# Mus musculus Q3UE11, Fe2OG dioxygenase domain-containing protein

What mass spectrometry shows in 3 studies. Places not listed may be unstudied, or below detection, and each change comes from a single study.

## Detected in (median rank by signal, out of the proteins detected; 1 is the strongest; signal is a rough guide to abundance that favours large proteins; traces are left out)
fibroblasts [rank 580 of 7900 (1 study)]
ML-1 cells [rank 890 of 7000 (1 study)]
tendon [rank 920 of 2300 (1 study)]